Title: Neurospora crassa NCU09109 60S ribosomal protein L33 [Q7S156]

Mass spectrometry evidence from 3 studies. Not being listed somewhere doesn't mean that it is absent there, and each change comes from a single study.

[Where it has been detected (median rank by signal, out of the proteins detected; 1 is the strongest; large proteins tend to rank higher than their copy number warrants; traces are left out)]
cultured cells | rank 320 of 3200 (2 studies, 150 to 480)
mycelium | rank 1300 of 3600 (1 study)
conidia | rank 1500 of 3600 (1 study)